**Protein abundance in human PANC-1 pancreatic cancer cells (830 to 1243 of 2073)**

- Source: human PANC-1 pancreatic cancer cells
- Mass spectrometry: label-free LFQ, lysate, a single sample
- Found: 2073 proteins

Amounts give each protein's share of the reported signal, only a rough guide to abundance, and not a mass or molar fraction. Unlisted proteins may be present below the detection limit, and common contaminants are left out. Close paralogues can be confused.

ARHGAP29: 130 ppm; CKAP4: 130 ppm; FLII: 130 ppm; AIMP2: 130 ppm; PSMD12: 130 ppm; LYPLA1: 130 ppm; UBR4: 130 ppm; PRKAR2A: 130 ppm; SNRPE: 120 ppm; TOMM70: 120 ppm; GLOD4: 120 ppm; LAMP1: 120 ppm; IDH3A: 120 ppm; AP2A1: 120 ppm; SBDS: 120 ppm; DNAJC9: 120 ppm; UBE2K: 120 ppm; PSMD7: 120 ppm; RRBP1: 120 ppm; ATAD3A/ATAD3C: 120 ppm; NAA15/NAA16: 120 ppm; TWF1: 120 ppm.
RCC2: 120 ppm; SCP2: 120 ppm; DNAJC8: 120 ppm; LAMP2: 120 ppm; HMGB2: 120 ppm; ATP5F1D: 120 ppm; PDXK: 120 ppm; IGF2BP2: 120 ppm; HMGB3: 120 ppm; BCLAF1: 120 ppm; CKAP5: 120 ppm; DNAJA1: 120 ppm; RTRAF: 120 ppm; COX5B: 120 ppm; ITGAV: 120 ppm; PAK4/PAK5: 120 ppm; HLA-C: 120 ppm; ARF5: 120 ppm; NPC1: 120 ppm; XRN2: 120 ppm; PYCARD: 120 ppm; SEC13: 120 ppm.
LRRC47: 120 ppm; CLTB: 120 ppm; PLS1: 120 ppm; RANBP2/RGPD3/RGPD4/…: 120 ppm; STT3A: 120 ppm; IPO9: 120 ppm; MAP2K1: 120 ppm; UBAP2L: 110 ppm; UBE2D3/UBE2D2: 110 ppm; TMOD3/TMOD2: 110 ppm; MAP1B: 110 ppm; PNP: 110 ppm; CUTA: 110 ppm; API5: 110 ppm; GRPEL1: 110 ppm; ADSL: 110 ppm; MYBBP1A: 110 ppm; ADSS2: 110 ppm; CFL2: 110 ppm; SRM: 110 ppm; NPLOC4: 110 ppm; PGAM5: 110 ppm.
DDX18: 110 ppm; ABCC1: 110 ppm; GALNT2: 110 ppm; PABPN1/BCL2L2/PABPN1L: 110 ppm; ASPH: 110 ppm; NUDT21: 110 ppm; GRB2: 110 ppm; CIAPIN1: 110 ppm; PDHA1/PDHA2: 110 ppm; OGDH/OGDHL: 110 ppm; SDHB: 110 ppm; TCOF1: 110 ppm; TFG: 110 ppm; SEC31A: 110 ppm; CPSF6: 110 ppm; UBXN1: 110 ppm; RBM39/RBM23: 110 ppm; VAT1: 110 ppm; EML4: 110 ppm; DIAPH1: 110 ppm; UQCRFS1/UQCRFS1P1: 110 ppm; ARHGAP1: 110 ppm.
ATP5F1C: 110 ppm; S100A16: 110 ppm; ALDH18A1: 110 ppm; ACAT2: 110 ppm; CCDC6: 110 ppm; DNAJA2: 100 ppm; AIMP1: 100 ppm; DDAH2: 100 ppm; CYC1: 100 ppm; BAG3: 100 ppm; PADI2: 100 ppm; RAB5C: 100 ppm; EEF1E1: 100 ppm; NXN: 100 ppm; COL18A1: 100 ppm; SARS2: 100 ppm; PHPT1: 100 ppm; GTF2I: 100 ppm; DYNLRB1/DYNLRB2: 100 ppm; PFDN4: 100 ppm; MT-CO2: 100 ppm; RHOG/RHOJ/RHOQ: 100 ppm.
GNG5: 100 ppm; NDUFA5: 100 ppm; PFDN6: 100 ppm; TPM2: 100 ppm; MAGOHB: 100 ppm; ITPA: 100 ppm; VPS29: 100 ppm; REXO2: 100 ppm; KLC1: 100 ppm; CBR1: 100 ppm; MYO1B/MYO1A: 100 ppm; NHERF1: 100 ppm; ABCF1: 100 ppm; PRDX2: 99 ppm; MARCKS: 99 ppm; XPO5: 99 ppm; COPS4: 99 ppm; ALDH9A1: 98 ppm; SLC1A5: 98 ppm; ATP5PB: 98 ppm; SAFB: 97 ppm; NCEH1: 97 ppm.
INTS7: 97 ppm; EIF4E/EIF4E1B: 97 ppm; SNRPG/SNRPGP15: 96 ppm; SLC25A13: 96 ppm; SUCLG1: 95 ppm; CYRIB/CYRIA: 95 ppm; GGCT: 95 ppm; DLST: 95 ppm; PACSIN2: 95 ppm; TPM1: 95 ppm; ECI1: 94 ppm; HMGA1: 94 ppm; CYFIP1/CYFIP2: 94 ppm; MRPL12: 94 ppm; FAU: 93 ppm; WASHC4: 93 ppm; CSNK2A1/CSNK2A3: 93 ppm; PSMD5: 93 ppm; NME1: 93 ppm; EMD: 93 ppm; KPNA6/KPNA5: 93 ppm; DDX6: 93 ppm.
MYH14: 92 ppm; EIF5B: 92 ppm; PSMD8: 92 ppm; NSF: 92 ppm; S100A13: 92 ppm; TXNL1: 91 ppm; BID: 91 ppm; CBX5: 91 ppm; HEXB: 91 ppm; SMC1A: 90 ppm; RELA: 90 ppm; PYCR1: 90 ppm; PDCD6: 90 ppm; NDUFS1: 90 ppm; SMC4: 90 ppm; LMAN2: 90 ppm; SPR: 89 ppm; IMPA1: 89 ppm; ACP1: 89 ppm; CRIP2: 89 ppm; RPS15: 89 ppm; EEF1A2: 89 ppm.
EIF1AX/EIF1AY: 89 ppm; METAP1: 89 ppm; FKBP10: 88 ppm; SMC3: 88 ppm; CYB5B: 88 ppm; RAB1B/RAB1C: 88 ppm; SUMO1/SUMO1P1: 87 ppm; HNRNPUL1: 87 ppm; OPA1: 87 ppm; ATP6V1A: 87 ppm; SNX12: 87 ppm; RAB14: 87 ppm; DKC1: 87 ppm; ACIN1: 86 ppm; NUDT5: 86 ppm; UBQLN1: 86 ppm; SAMD4B: 86 ppm; BAIAP2L1: 86 ppm; SH3BGRL: 86 ppm; TNKS1BP1: 86 ppm; STARD9: 85 ppm; SRSF9: 85 ppm.
UPF1: 85 ppm; PDAP1: 85 ppm; DPY30: 85 ppm; PCYT1A/PCYT1B: 85 ppm; CARHSP1: 85 ppm; PAPSS2: 85 ppm; TIMM44: 85 ppm; SEC23A: 84 ppm; EIF1: 84 ppm; BAIAP2: 84 ppm; PPP1R12A/PPP1R12B: 84 ppm; ACO1/PDE2A: 84 ppm; SRP68: 84 ppm; BTF3L4: 84 ppm; SLC7A5/SLC7A7/SLC7A6: 84 ppm; TAF15: 84 ppm; IGF2BP1: 84 ppm; SEC24C: 83 ppm; PPIH: 83 ppm; SGTA: 83 ppm; CUL4B: 83 ppm; NT5DC1: 83 ppm.
DECR1: 82 ppm; EIF2A: 82 ppm; HDAC1: 82 ppm; ZBTB8OS: 82 ppm; HSPA4L: 82 ppm; SH3KBP1: 80 ppm; HLA-B/HLA-G: 80 ppm; EDF1: 80 ppm; MBNL1: 80 ppm; GALE: 80 ppm; CCAR2: 80 ppm; RNF213: 79 ppm; THOC2: 79 ppm; ADRM1: 79 ppm; GNG12: 79 ppm; FARSA: 79 ppm; CTBP1: 78 ppm; FKBP3: 78 ppm; NOP2: 78 ppm; TXNDC12: 78 ppm; H2AZ2/H2AZ1: 78 ppm; SNX1: 78 ppm.
FAM136A: 78 ppm; RSU1: 77 ppm; RRP12: 77 ppm; UQCRH/UQCRHL: 77 ppm; DENR: 77 ppm; H1-0: 76 ppm; SUCLG2: 76 ppm; NT5C2: 76 ppm; MANF: 76 ppm; GMFB: 76 ppm; TSN: 76 ppm; DKK1/DKK2: 75 ppm; XPOT: 75 ppm; SCAMP3: 75 ppm; PCK2/PCK1: 75 ppm; ACAA2: 75 ppm; VTA1: 75 ppm; TOMM22: 75 ppm; SMCHD1: 75 ppm; RRM1: 75 ppm; CLIP1: 75 ppm; UBE2Z: 75 ppm.
PGLS: 74 ppm; FAH: 74 ppm; DAZAP1: 74 ppm; CNPY2: 74 ppm; NPM3: 74 ppm; CPT1A: 74 ppm; IL18: 74 ppm; ATXN2L: 74 ppm; NUP155: 74 ppm; TIPRL: 74 ppm; TMED9: 74 ppm; STUB1: 74 ppm; SEC22B: 73 ppm; NAT10: 73 ppm; BLVRB: 73 ppm; ACSL3: 73 ppm; HEBP2: 73 ppm; DCTPP1: 73 ppm; SNRPB2: 73 ppm; UNC45A: 73 ppm; MICOS13: 73 ppm; EBNA1BP2: 72 ppm.
PFDN1: 72 ppm; MSH2: 72 ppm; ATXN10: 72 ppm; SAP18: 72 ppm; NANS: 72 ppm; CHMP4B/CHMP4BP1: 72 ppm; LZIC: 72 ppm; PITPNB: 72 ppm; ERP44: 71 ppm; RRS1: 71 ppm; NNT: 71 ppm; MAPK1: 71 ppm; AFDN: 71 ppm; COPS3: 71 ppm; LONP1: 71 ppm; RPL38: 71 ppm; PPME1: 70 ppm; NDUFS3: 70 ppm; CSTB: 69 ppm; RECQL: 69 ppm; POFUT1: 69 ppm; PHF5A: 69 ppm.
MED29: 69 ppm; CRK: 69 ppm; SERPINE1: 69 ppm; SLC16A3: 69 ppm; DCPS: 68 ppm; SNX2: 68 ppm; COX7A2: 68 ppm; RBM4: 68 ppm; SNRPC: 68 ppm; NMT1: 68 ppm; PTMS: 68 ppm; PRKAR1A: 68 ppm; CSTF2/CSTF2T: 68 ppm; SLC25A24: 68 ppm; THOP1: 68 ppm; GPS1: 68 ppm; PPP3CA/PPP3CB/PPP3CC: 68 ppm; SHTN1: 68 ppm; SLC25A22/SLC25A18: 68 ppm; TIAL1: 67 ppm; PGM3: 67 ppm; TTC1/TBC1D2: 67 ppm.
SLC25A11: 67 ppm; PSPH: 67 ppm; SORD: 67 ppm; SMAP: 66 ppm; IDE: 66 ppm; GNE: 66 ppm; SF3B4: 66 ppm; ACADM: 66 ppm; RCN2: 65 ppm; HAT1: 65 ppm; P4HA1: 64 ppm; AKR7A2: 64 ppm; LSM8: 64 ppm; VDAC3: 64 ppm; UQCRB: 64 ppm; TMED10: 64 ppm; HCFC1/HCFC2: 64 ppm; CASP8: 63 ppm; LIMS1/LIMS3: 63 ppm; TIMM13: 63 ppm; DDX39A: 63 ppm; CHMP5: 63 ppm.
PICALM/SNAP91: 63 ppm; SLC4A7: 63 ppm; FUBP3: 63 ppm; RBX1: 62 ppm; UCHL5: 62 ppm; BCCIP: 62 ppm; NEDD8: 62 ppm; TP53BP1: 62 ppm; NPC2: 62 ppm; PGP: 62 ppm; AIP: 62 ppm; PTPA: 62 ppm; PRPF40A: 62 ppm; NOP56: 62 ppm; BPNT1: 61 ppm; VPS26A: 61 ppm; DRG1: 61 ppm; MAT2B: 61 ppm; ENSA: 61 ppm; PTPN11: 61 ppm; PSMD10: 61 ppm; MACROH2A1: 60 ppm.
DPYSL3: 60 ppm; PKN2: 60 ppm; NAXE: 60 ppm; PYCR2: 60 ppm; RHOC: 60 ppm; ARL8B: 60 ppm; PPA2: 60 ppm; CD109: 60 ppm; CSNK2B: 59 ppm; QKI: 59 ppm; SSR1: 59 ppm; NUDT1: 59 ppm; TOP1/TOP1MT: 59 ppm; PRKAG1/PRKAG2: 59 ppm; USP7: 59 ppm; TWF2/TLR9: 59 ppm; PPP1R7: 59 ppm; MTCH2: 58 ppm; UMPS: 58 ppm; NDUFAB1: 58 ppm; PAIP1: 58 ppm; PSMF1: 58 ppm.
CD9: 57 ppm; AP1G1: 57 ppm; NAPA/NAPB: 57 ppm; ZNRD2: 57 ppm; CHMP2A: 57 ppm; PIR: 57 ppm; EHD2: 57 ppm; DNAH14: 57 ppm; FKBP2: 57 ppm; ATP6V1B2/ATP6V1B1: 56 ppm; NOMO2/NOMO3: 56 ppm; GNS: 56 ppm; ZNF207: 56 ppm; PSME3: 56 ppm; HEXA: 55 ppm; HSPBP1: 55 ppm; SKIC8: 55 ppm; ATP5PF: 55 ppm.